# CCDC42, Coiled-coil domain-containing protein 42 in Homo sapiens

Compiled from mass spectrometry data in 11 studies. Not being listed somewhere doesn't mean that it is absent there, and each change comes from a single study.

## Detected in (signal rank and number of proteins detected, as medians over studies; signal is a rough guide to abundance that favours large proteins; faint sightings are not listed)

  chorionic villi  #340 of 1500 (1 study)
  sperm  #1600 of 4000 (7 studies, 920 to 3400)
  LPS141 cells  #2700 of 6600 (1 study)
  22Rv1 cells  #2800 of 5100 (1 study)

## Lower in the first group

  iPSC 201B7 vs parental dermal fibroblasts, in human induced pluripotent stem cells 201B7 vs human dermal fibroblasts HDF1388 in culture: quantified only in Fibroblasts (n=3)